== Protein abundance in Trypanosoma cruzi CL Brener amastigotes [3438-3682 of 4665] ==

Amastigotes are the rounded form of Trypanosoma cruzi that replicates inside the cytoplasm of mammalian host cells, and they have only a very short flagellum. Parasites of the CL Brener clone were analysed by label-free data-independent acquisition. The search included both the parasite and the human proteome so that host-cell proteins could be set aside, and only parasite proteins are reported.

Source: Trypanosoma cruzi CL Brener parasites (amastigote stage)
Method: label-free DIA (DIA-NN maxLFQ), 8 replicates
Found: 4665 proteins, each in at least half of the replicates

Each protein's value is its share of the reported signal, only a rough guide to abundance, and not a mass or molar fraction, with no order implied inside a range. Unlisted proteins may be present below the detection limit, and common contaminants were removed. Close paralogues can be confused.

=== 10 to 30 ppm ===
Gene,Description
Tc00.1047053398345.10,Sey1/RHD3-like three-helix bundle domain-containing protein
Tc00.1047053399033.19,Kinetoplast polyadenylation/uridylation factor 1
Tc00.1047053405737.14,Uncharacterized protein
Tc00.1047053410923.20,"Retrotransposon hot spot (RHS) protein, putative"
Tc00.1047053418221.20,Cyclic nucleotide-binding domain-containing protein
Tc00.1047053420369.40,Uncharacterized protein
Tc00.1047053436083.9,Uncharacterized protein
Tc00.1047053458015.10,VHS domain-containing protein
Tc00.1047053503453.20,C3H1-type domain-containing protein
Tc00.1047053503643.20,Cyclic nucleotide-binding domain-containing protein
Tc00.1047053503793.10,"2-oxoglutarate dehydrogenase subunit, putative"
Tc00.1047053503811.50,NAD-dependent epimerase/dehydratase domain-containing protein
Tc00.1047053503843.40,"Chaperone DnaJ protein, putative"
Tc00.1047053503879.30,GPN-loop GTPase 3
Tc00.1047053503891.54,Nucleolar protein 10
Tc00.1047053503897.100,Uncharacterized protein
Tc00.1047053503919.40,Transmembrane protein
Tc00.1047053503945.30,Trafficking protein particle complex subunit
Tc00.1047053503955.70,"Translation initiation factor, putative"
Tc00.1047053503983.20,"Dihydroxyacetone kinase 1-like, putative"
Tc00.1047053503987.20,"Calpain-like cysteine peptidase, putative"
Tc00.1047053504057.130,Uncharacterized protein
Tc00.1047053504059.20,Transmembrane 9 superfamily member
Tc00.1047053504071.20,Bardet-Biedl syndrome 2 protein
Tc00.1047053504089.54,non-specific serine/threonine protein kinase
Tc00.1047053504109.130,Uncharacterized protein
Tc00.1047053504129.20,Uncharacterized protein
Tc00.1047053504147.170,Spindle pole body component
Tc00.1047053504147.280,"Trypanothione synthetase-like protein, putative"
Tc00.1047053504149.55,"Acyl-CoA thioesterase, putative"
Tc00.1047053504159.10,Nucleoporin NSP1-like C-terminal domain-containing protein
Tc00.1047053504163.100,J domain-containing protein
Tc00.1047053504255.10,Ribosomal protein L30 ferredoxin-like fold domain-containing protein
Tc00.1047053504427.64,Uncharacterized protein
Tc00.1047053504797.80,"Endo-beta-N-acetylglucosaminidase, putative"
Tc00.1047053504827.120,Uncharacterized protein
Tc00.1047053504867.70,"Cytochrome C oxidase assembly protein, putative"
Tc00.1047053505647.40,"Endoribonuclease L-PSP (Pb5), putative"
Tc00.1047053506009.90,Uncharacterized protein
Tc00.1047053506127.90,WASH complex subunit strumpellin
Tc00.1047053506135.40,J domain-containing protein
Tc00.1047053506155.110,Uncharacterized protein
Tc00.1047053506177.50,Importin N-terminal domain-containing protein
Tc00.1047053506181.70,Uncharacterized protein
Tc00.1047053506189.20,Uncharacterized protein
Tc00.1047053506195.70,PrimPol-like protein 2
Tc00.1047053506203.30,"Helicase-like protein, putative"
Tc00.1047053506211.130,Guanine nucleotide-binding protein-like 3 N-terminal domain-containing protein
Tc00.1047053506229.60,Uncharacterized protein
Tc00.1047053506247.20,Uncharacterized protein
Tc00.1047053506263.40,ESCRT-II complex subunit VPS22
Tc00.1047053506279.140,"Trans-sialidase, putative"
Tc00.1047053506297.110,"ATPase, putative"
Tc00.1047053506363.120,PsbP C-terminal domain-containing protein
Tc00.1047053506363.90,"Aminoacylase, putative"
Tc00.1047053506401.100,"DNA polymerase sigma, putative"
Tc00.1047053506411.30,Proline dehydrogenase
Tc00.1047053506425.100,Uncharacterized protein
Tc00.1047053506457.130,DUF4042 domain-containing protein
Tc00.1047053506479.10,Uncharacterized protein
Tc00.1047053506493.60,Uncharacterized protein
Tc00.1047053506515.20,N(6)-L-threonylcarbamoyladenine synthase
Tc00.1047053506533.34,"Phosphatidylinositol kinase domain protein, putative"
Tc00.1047053506543.30,D-alanyl-glycyl endopeptidase-like protein
Tc00.1047053506559.540,SEC7 domain-containing protein
Tc00.1047053506565.12,"RNA-binding protein, putative"
Tc00.1047053506567.70,3-oxoacyl-[acyl-carrier-protein] reductase
Tc00.1047053506625.150,Uncharacterized protein
Tc00.1047053506637.20,Uncharacterized protein
Tc00.1047053506661.50,Rubicon Homology domain-containing protein
Tc00.1047053506693.30,"RNA-binding protein 6, putative"
Tc00.1047053506725.30,Uncharacterized protein
Tc00.1047053506727.40,Uncharacterized protein
Tc00.1047053506733.130,Potassium channel tetramerisation-type BTB domain-containing protein
Tc00.1047053506733.140,C3H1-type domain-containing protein
Tc00.1047053506733.90,Uncharacterized protein
Tc00.1047053506735.70,Uncharacterized protein
Tc00.1047053506739.110,Attractin/MKLN-like beta-propeller domain-containing protein
Tc00.1047053506753.110,"Cytochrome b5-like, putative"
Tc00.1047053506753.80,Leucine Rich repeat
Tc00.1047053506773.160,Leucine-rich repeat protein (LRRP)
Tc00.1047053506885.40,Uncharacterized protein
Tc00.1047053506925.140,"DNA repair protein, putative"
Tc00.1047053506925.20,Uncharacterized protein
Tc00.1047053506925.540,Uncharacterized protein
Tc00.1047053506949.20,Uncharacterized protein
Tc00.1047053506953.49,glucose-6-phosphate dehydrogenase (NADP(+))
Tc00.1047053507005.40,"Zinc finger protein, putative"
Tc00.1047053507023.240,Uncharacterized protein
Tc00.1047053507023.90,AAA+ ATPase domain-containing protein
Tc00.1047053507031.150,Uncharacterized protein
Tc00.1047053507053.160,PX domain-containing protein
Tc00.1047053507059.80,"Glutamine-dependent carbamoyl-phosphate synthetase, putative"
Tc00.1047053507099.40,Ubiquitin-protein ligase
Tc00.1047053507159.14,Uncharacterized protein
Tc00.1047053507225.10,"Retrotransposon hot spot (RHS) protein, putative"
Tc00.1047053507257.60,fumarate hydratase
Tc00.1047053507467.50,Uncharacterized protein
Tc00.1047053507483.20,"EF-hand protein 5, putative"
Tc00.1047053507517.40,Importin N-terminal domain-containing protein
Tc00.1047053507521.30,Multifunctional methyltransferase subunit TRM112
Tc00.1047053507521.40,HD domain-containing protein
Tc00.1047053507603.100,Plus3 domain-containing protein
Tc00.1047053507603.120,Uncharacterized protein
Tc00.1047053507603.180,"Ubiquitin hydrolase, putative"
Tc00.1047053507603.230,"Hydroxyacylglutathione hydrolase, putative"
Tc00.1047053507659.10,Band 7 domain-containing protein
Tc00.1047053507711.120,Uncharacterized protein
Tc00.1047053507723.110,histone acetyltransferase
Tc00.1047053507793.40,EF-hand domain-containing protein
Tc00.1047053507849.60,Centrosomal protein of 162 kDa
Tc00.1047053507883.60,PCI domain-containing protein
Tc00.1047053507941.80,Uncharacterized protein
Tc00.1047053508153.440,polynucleotide adenylyltransferase
Tc00.1047053508199.20,Uncharacterized protein
Tc00.1047053508231.180,Rib72 protein-like protein
Tc00.1047053508257.80,Uncharacterized protein
Tc00.1047053508267.60,Peptidase C51 domain-containing protein
Tc00.1047053508275.9,"Dynein heavy chain, putative"
Tc00.1047053508277.100,Phosphodiesterase
Tc00.1047053508307.44,Uncharacterized protein
Tc00.1047053508323.94,Peptidyl-prolyl cis-trans isomerase
Tc00.1047053508349.20,"tRNA nucleotidyltransferase, putative"
Tc00.1047053508355.240,Uncharacterized protein
Tc00.1047053508409.150,Serine/threonine-protein kinase RIO1
Tc00.1047053508411.90,DNA 3'-5' helicase
Tc00.1047053508445.30,non-specific serine/threonine protein kinase
Tc00.1047053508457.10,Kinesin-like protein
Tc00.1047053508515.100,Uncharacterized protein
Tc00.1047053508543.150,Uncharacterized protein
Tc00.1047053508547.190,Uncharacterized protein
Tc00.1047053508567.49,Uncharacterized protein
Tc00.1047053508625.120,Leucine carboxyl methyltransferase 1
Tc00.1047053508641.180,RNA-binding protein 38
Tc00.1047053508695.20,1-phosphatidylinositol 4-kinase
Tc00.1047053508707.120,Dynein axonemal assembly factor 4
Tc00.1047053508707.160,SNAP protein
Tc00.1047053508715.10,"Oxidoreductase, putative"
Tc00.1047053508719.50,Kinetoplast DNA-associated protein
Tc00.1047053508777.30,Flagellum attachment zone protein 3
Tc00.1047053508827.139,"Coatomer gamma subunit, putative"
Tc00.1047053508881.54,Uncharacterized protein
Tc00.1047053508911.10,Uncharacterized protein
Tc00.1047053508933.10,"Dihydrolipoamide dehydrogenase, putative"
Tc00.1047053508943.30,"RNA-binding protein, putative"
Tc00.1047053509039.30,Uncharacterized protein
Tc00.1047053509055.20,Transmembrane protein
Tc00.1047053509157.60,"1-acyl-sn-glycerol-3-phosphate acyltransferase, putative"
Tc00.1047053509171.40,Uncharacterized protein
Tc00.1047053509177.40,Organic solute carrier partner 1
Tc00.1047053509297.20,Uncharacterized protein
Tc00.1047053509331.74,Uncharacterized protein
Tc00.1047053509499.20,"Beta propeller protein, putative"
Tc00.1047053509505.89,Uncharacterized protein
Tc00.1047053509541.10,Guanylate cyclase domain-containing protein
Tc00.1047053509555.10,Hemagluttinin family protein
Tc00.1047053509573.40,RanBP2-type domain-containing protein
Tc00.1047053509601.150,Cilia- and flagella-associated protein 53
Tc00.1047053509671.20,Uncharacterized protein
Tc00.1047053509683.20,Trichohyalin-plectin-homology domain-containing protein
Tc00.1047053509715.120,"Phosphatidylinositol-4-phosphate 5-Kinase, putative"
Tc00.1047053509733.90,Uncharacterized protein
Tc00.1047053509769.140,Lipid/polyisoprenoid-binding YceI-like domain-containing protein
Tc00.1047053509799.120,PSP1 C-terminal domain-containing protein
Tc00.1047053509823.4,C2 domain-containing protein
Tc00.1047053509877.50,"Glycosomal membrane protein, putative"
Tc00.1047053509941.100,"2,4-dienoyl-coa reductase FADH1, putative"
Tc00.1047053509941.110,"Condensin subunit 1, putative"
Tc00.1047053509967.10,Uncharacterized protein
Tc00.1047053510089.190,Cilia- and flagella-associated protein 251
Tc00.1047053510091.40,"Rev7, putative"
Tc00.1047053510105.20,"Ribosomal RNA processing protein 41A, putative"
Tc00.1047053510121.80,Uncharacterized protein
Tc00.1047053510131.40,"Haloacid dehalogenase-like hydrolase, putative"
Tc00.1047053510143.40,UBX domain-containing protein
Tc00.1047053510165.40,Uncharacterized protein
Tc00.1047053510181.120,Uncharacterized protein
Tc00.1047053510187.120,Transmembrane protein
Tc00.1047053510243.80,Uncharacterized protein
Tc00.1047053510289.60,Uncharacterized protein
Tc00.1047053510303.200,glutamine--fructose-6-phosphate transaminase (isomerizing)
Tc00.1047053510309.60,Oxidation resistance protein 1
Tc00.1047053510325.10,"Ubiquitin hydrolase, putative"
Tc00.1047053510329.10,Uncharacterized protein
Tc00.1047053510353.30,"Paraflagellar rod component Par4, putative"
Tc00.1047053510359.170,"AAA ATPase, putative"
Tc00.1047053510421.170,Uncharacterized protein
Tc00.1047053510575.100,COPI associated protein
Tc00.1047053510603.40,AB hydrolase-1 domain-containing protein
Tc00.1047053510615.4,Uncharacterized protein
Tc00.1047053510655.110,"Ribonuclease, putative"
Tc00.1047053510657.100,Vesicle tethering protein Uso1/P115-like head domain-containing protein
Tc00.1047053510657.200,Leishmanolysin-like peptidase
Tc00.1047053510661.240,EF-hand domain-containing protein
Tc00.1047053510661.260,Uncharacterized protein
Tc00.1047053510687.30,FAM20 C-terminal domain-containing protein
Tc00.1047053510689.60,"RNA-binding protein, putative"
Tc00.1047053510719.20,"Short-chain dehydrogenase, putative"
Tc00.1047053510735.20,Uncharacterized protein
Tc00.1047053510743.40,Protein-S-isoprenylcysteine O-methyltransferase
Tc00.1047053510743.60,1-alkyl-2-acetylglycerophosphocholine esterase
Tc00.1047053510753.20,ATP-grasp domain-containing protein
Tc00.1047053510763.30,Short-chain dehydrogenase
Tc00.1047053510819.100,"Mitochondrial carrier protein, putative"
Tc00.1047053510855.20,EF-hand domain-containing protein
Tc00.1047053510857.40,"RNA-editing complex protein, putative"
Tc00.1047053510877.110,Vps52 coiled-coil domain-containing protein
Tc00.1047053510943.80,"ABC transporter, putative"
Tc00.1047053511075.40,"Cullin, putative"
Tc00.1047053511111.50,E2 ubiquitin-conjugating enzyme
Tc00.1047053511127.320,"Protein kinase, putative"
Tc00.1047053511127.390,Mon2 C-terminal domain-containing protein
Tc00.1047053511143.30,Uncharacterized protein
Tc00.1047053511163.30,"NGG1 interacting factor 3, putative"
Tc00.1047053511215.60,Uncharacterized protein
Tc00.1047053511217.20,Present in the outer mitochondrial membrane proteome 41
Tc00.1047053511229.30,Transmembrane protein
Tc00.1047053511261.120,"Pumilio/PUF RNA binding protein 2, putative"
Tc00.1047053511269.60,"Vacuolar protein sorting complex subunit, putative"
Tc00.1047053511277.130,Uncharacterized protein
Tc00.1047053511277.480,J domain-containing protein
Tc00.1047053511287.100,t-SNARE coiled-coil homology domain-containing protein
Tc00.1047053511287.130,J domain-containing protein
Tc00.1047053511303.120,Transmembrane protein
Tc00.1047053511367.100,Uncharacterized protein
Tc00.1047053511367.190,Ubiquitin-like domain-containing protein
Tc00.1047053511385.14,ubiquitinyl hydrolase 1
Tc00.1047053511417.40,DNA-directed RNA polymerase subunit beta
Tc00.1047053511445.90,"Dynein assembly factor 3, axonemal"
Tc00.1047053511507.100,NFACT RNA-binding domain-containing protein
Tc00.1047053511507.20,Uncharacterized protein
Tc00.1047053511523.60,BSD domain-containing protein
Tc00.1047053511525.29,PIN domain-containing protein
Tc00.1047053511541.20,Uncharacterized protein
Tc00.1047053511573.20,Uncharacterized protein
Tc00.1047053511575.40,Exonuclease domain-containing protein
Tc00.1047053511577.120,Uncharacterized protein
Tc00.1047053511625.10,"Transcription initiation protein, putative"
Tc00.1047053511773.110,"Retrotransposon hot spot (RHS) protein, putative"
Tc00.1047053511799.9,Ribosome biogenesis protein BMS1/TSR1 C-terminal domain-containing protein
Tc00.1047053511809.50,Uncharacterized protein
Tc00.1047053511825.180,RNA helicase
Tc00.1047053511871.100,Flagellum attachment zone protein 13
Tc00.1047053511901.30,GP-PDE domain-containing protein
Tc00.1047053511907.110,"Fatty acid transporter protein-like, putative"